# ZMO0483 (Homoserine dehydrogenase) in Zymomonas mobilis

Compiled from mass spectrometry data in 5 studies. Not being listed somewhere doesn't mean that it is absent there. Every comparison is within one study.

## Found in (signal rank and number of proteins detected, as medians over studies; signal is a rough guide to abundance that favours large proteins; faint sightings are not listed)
  cultured cells — #230 of 1500 (5 studies, 160 to 270)

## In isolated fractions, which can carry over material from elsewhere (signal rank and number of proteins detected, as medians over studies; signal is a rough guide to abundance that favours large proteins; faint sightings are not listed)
  cultured cells, culture medium — #260 of 1200 (1 study)

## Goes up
  Zymomonas mobilis ZM4 cultures grown anaerobically | 25% hydrolysate vs minimal medium | 1.8x (n=3)

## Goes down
  extracellular fraction (culture supernatant) of Zymomonas mobilis ZM4 expressing Caulobacter crescentus glycosyl hydrolase GH3 | cellobiose-adapted growth vs glucose growth | 1.6x (n=3)